## MEE14 CCG-binding protein 1, Arabidopsis thaliana [Q9XIM0]

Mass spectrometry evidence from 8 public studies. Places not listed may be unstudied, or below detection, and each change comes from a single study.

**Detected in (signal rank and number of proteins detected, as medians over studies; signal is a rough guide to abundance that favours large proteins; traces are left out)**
- seedling  #2600 of 6100 (4 studies, 2000 to 3800)
- whole plant  #5300 of 10000 (1 study)

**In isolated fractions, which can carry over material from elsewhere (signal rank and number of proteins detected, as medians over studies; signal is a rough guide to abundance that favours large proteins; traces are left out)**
- shoot, thylakoids  #560 of 2600 (1 study)

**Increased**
- Cvi-0 vs Col-0, imbibed seeds, polysomal fraction, in seeds of Arabidopsis thaliana accession Cvi-0 vs seeds of Arabidopsis thaliana accession Col-0: 4.4-fold (n=3)

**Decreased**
- 8 h white light vs 0 h (etiolated), in whole seedlings of Arabidopsis thaliana Col-0 grown 3 days in the dark: 2-fold (n=3)
- 12 h white light vs 0 h (etiolated), in whole seedlings of Arabidopsis thaliana Col-0 grown 3 days in the dark: 2.1-fold (n=3)
- 24 h white light vs 0 h (etiolated), in whole seedlings of Arabidopsis thaliana Col-0 grown 3 days in the dark: 3.7-fold (n=3)
- nitrogen starvation vs control with nitrogen, in Arabidopsis thaliana Col-0 plants: 3.4-fold (n=4)
- nitrogen starvation vs control with nitrogen, in atg7 knockout, in Arabidopsis thaliana plants: quantified only in atg7 control (n=4)